Title: Immunoglobulin heavy constant epsilon (IGHE), Mus musculus

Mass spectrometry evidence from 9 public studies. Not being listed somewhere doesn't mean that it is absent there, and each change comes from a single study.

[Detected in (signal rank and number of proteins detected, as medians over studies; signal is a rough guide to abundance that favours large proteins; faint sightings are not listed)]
blood basophils — #190 of 3700 (1 study)
blood plasma — #220 of 440 (3 studies, 200 to 950)
lineage-negative bone marrow cells — #1300 of 4000 (1 study)
spleen — #4400 of 8300 (1 study)

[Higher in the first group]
Hpb infection (day 14) vs naive, in control mice, in duodenum of adult MCPT5WT x ST2f/f littermate control mice: quantified only in Control infected (n=4)
Hpb infection (day 14) vs naive, in mast cell ST2 cKO mice, in duodenum of adult MCPT5Cre x ST2f/f mast cell ST2 conditional knockout mice: quantified only in cKO infected (n=4)
72 h of epiblast-like cell induction vs untreated, in mouse embryonic stem cells (E14TG2a) differentiated towards epiblast-like cells: 2.6× (n=4)

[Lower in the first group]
rapamycin vs control, in blood plasma of UM-HET3 mice: 1.7× (n=26)